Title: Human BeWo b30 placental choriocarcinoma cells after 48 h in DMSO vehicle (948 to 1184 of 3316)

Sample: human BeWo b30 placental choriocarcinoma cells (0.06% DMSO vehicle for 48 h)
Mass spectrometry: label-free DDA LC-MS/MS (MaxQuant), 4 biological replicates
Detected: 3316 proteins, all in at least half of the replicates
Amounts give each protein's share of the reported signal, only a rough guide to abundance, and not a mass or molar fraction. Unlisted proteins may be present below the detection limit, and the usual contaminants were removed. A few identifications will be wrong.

SAFB2: 120 ppm; LGALS1: 120 ppm; IDH3A: 120 ppm; PRPF3: 120 ppm; SMTN: 120 ppm; GID8: 120 ppm; PSMD2: 120 ppm; RFC4: 120 ppm; GGCT: 120 ppm; HPDL: 120 ppm; PIN4: 120 ppm; HDLBP: 120 ppm; GADD45GIP1: 120 ppm; RPL23A: 120 ppm; GTF2F2: 120 ppm; CTSD: 120 ppm; AKR1B1: 120 ppm; ATP5ME: 120 ppm; MCFD2: 120 ppm; PTGES2: 120 ppm; CBX1: 120 ppm; ILK: 120 ppm; SEPTIN11: 120 ppm; MTAP: 120 ppm.
KNOP1: 120 ppm; AFDN: 120 ppm; IDI1: 120 ppm; UROD: 120 ppm; BAX: 120 ppm; NAPA: 110 ppm; LARP4: 110 ppm; SPECC1: 110 ppm; GLS: 110 ppm; RPS18: 110 ppm; HTATSF1: 110 ppm; LRRC1: 110 ppm; RNF181: 110 ppm; CDCA3: 110 ppm; SDF4: 110 ppm; TUBG1: 110 ppm; TRIR: 110 ppm; ISY1: 110 ppm; LUZP1: 110 ppm; THOP1: 110 ppm; EIF4A1: 110 ppm; C1orf198: 110 ppm; SNX6: 110 ppm; USP10: 110 ppm.
ATP6V1A: 110 ppm; CS: 110 ppm; UBE2S: 110 ppm; TRAPPC3: 110 ppm; TIMM44: 110 ppm; ANXA7: 110 ppm; ATOX1: 110 ppm; EML4: 110 ppm; MRPL46: 110 ppm; RWDD1: 110 ppm; KARS1: 110 ppm; DNAJB1: 110 ppm; MRPS31: 110 ppm; PDXDC1: 110 ppm; CHD4: 110 ppm; DDX3X: 110 ppm; H2BC19P: 110 ppm; RUFY1: 110 ppm; FXN: 110 ppm; XAGE2: 110 ppm; ERC1: 110 ppm; AIMP2: 110 ppm; NOPCHAP1: 110 ppm; NUP98: 110 ppm.
ARPP19: 110 ppm; ATP5PO: 110 ppm; IGBP1: 110 ppm; RNPS1: 110 ppm; NCK2: 110 ppm; CREB1: 110 ppm; GART: 110 ppm; CKS2: 110 ppm; CNPY3: 110 ppm; COX7C: 100 ppm; C9orf78: 100 ppm; RAVER1: 100 ppm; PDCL3: 100 ppm; LMAN1: 100 ppm; GSPT2: 100 ppm; IKBIP: 100 ppm; RBM14: 100 ppm; GET3: 100 ppm; CCAR1: 100 ppm; SEC61B: 100 ppm; GTSF1: 100 ppm; HSD17B10: 100 ppm; FAM136A: 100 ppm; SLC2A1: 100 ppm.
TMED4: 100 ppm; ZNF593: 100 ppm; FKBP2: 100 ppm; ATG3: 100 ppm; MORF4L2: 100 ppm; CTSB: 99 ppm; NUBP1: 99 ppm; RAN: 99 ppm; METAP2: 99 ppm; SGTA: 99 ppm; MRPL17: 98 ppm; LSM4: 97 ppm; XRCC5: 97 ppm; CNN1: 97 ppm, found in 3 of 4; PRKAR2A: 97 ppm; PHF5A: 97 ppm; DLD: 97 ppm; CCAR2: 97 ppm; C11orf54: 97 ppm; GPI: 97 ppm; UBQLN4: 96 ppm; ACY1: 96 ppm; NFATC2IP: 96 ppm; MRPL49: 96 ppm.
ARFIP1: 96 ppm; PPA2: 96 ppm; DDX39B: 96 ppm; OXSR1: 96 ppm; RPL4: 96 ppm; ENPEP: 96 ppm; TIMM13: 96 ppm; ERO1A: 95 ppm; MRPL58: 95 ppm; SULT1A4: 95 ppm; H1-0: 95 ppm; PON2: 94 ppm; CTNNBL1: 94 ppm; PDLIM5: 94 ppm; CD276: 94 ppm; YLPM1: 94 ppm; EXOSC6: 94 ppm; ISCA2: 94 ppm; AKAP12: 94 ppm; SPAG7: 94 ppm; ALDOC: 94 ppm, found in 3 of 4; DIAPH1: 93 ppm; ZNF638: 93 ppm; LEO1: 93 ppm.
NECTIN1: 93 ppm; REXO1: 93 ppm; NPEPPS: 93 ppm; RAP1B: 93 ppm; MRPL41: 92 ppm; RPS26: 92 ppm; DIDO1: 92 ppm; SEPTIN7: 91 ppm; SAP30BP: 91 ppm; H2BC3: 91 ppm; MRPS16: 91 ppm; MAPK1IP1L: 91 ppm; TFEB: 91 ppm; FTSJ3: 90 ppm; RBM42: 90 ppm; HARS: 90 ppm; ATP6V1G1: 90 ppm; NAA10: 90 ppm; EPB41L2: 90 ppm; CRK: 90 ppm; PPIH: 90 ppm; PPP3R1: 89 ppm; FARSA: 89 ppm; NUDT9: 89 ppm.
CSRP2: 89 ppm; ARGLU1: 89 ppm; PSMC2: 88 ppm; SMPDL3B: 88 ppm; PSAT1: 88 ppm; GSE1: 88 ppm; ACAT1: 88 ppm; IPO4: 87 ppm; DYNC1LI1: 87 ppm; SCOC: 86 ppm; SF3B6: 86 ppm; MTPN: 86 ppm; CRTAP: 86 ppm; TMX1: 86 ppm; GNG5: 85 ppm; AIP: 85 ppm; PPM1B: 85 ppm; CDC42EP4: 85 ppm; PPIL4: 85 ppm; EPS8L1: 85 ppm; TCEAL4: 85 ppm; AHSA1: 84 ppm; CFL2: 84 ppm; PPIL1: 84 ppm.
STX8: 84 ppm; GINS3: 84 ppm; GOLM1: 84 ppm; WASHC2A: 84 ppm; RABL6: 84 ppm; NOSIP: 84 ppm; MSX2: 83 ppm; ANXA6: 83 ppm; PPP6R3: 83 ppm; SREK1: 83 ppm; SPC24: 83 ppm; PRRC2B: 83 ppm; CTNNB1: 82 ppm; DDAH2: 82 ppm; VTA1: 82 ppm; CCS: 81 ppm; SEC31A: 81 ppm; COX7A2: 81 ppm; HIBCH: 81 ppm; QPRT: 81 ppm; TMF1: 80 ppm; EPN1: 80 ppm; ABI1: 80 ppm; NDUFAF2: 80 ppm.
PPIE: 80 ppm; MACROH2A1: 80 ppm; UBFD1: 80 ppm; PAK1: 80 ppm; REXO2: 79 ppm; JUP: 79 ppm; GDI2: 79 ppm; SNRPB2: 79 ppm; MICALL1: 79 ppm; RBM10: 79 ppm; AKAP8: 79 ppm; INCENP: 78 ppm; NELFA: 78 ppm; IGF2R: 78 ppm; IWS1: 78 ppm; NOP56: 78 ppm; RSU1: 78 ppm; TRIP11: 78 ppm; CDCA8: 78 ppm; CLPX: 77 ppm; CCDC86: 77 ppm.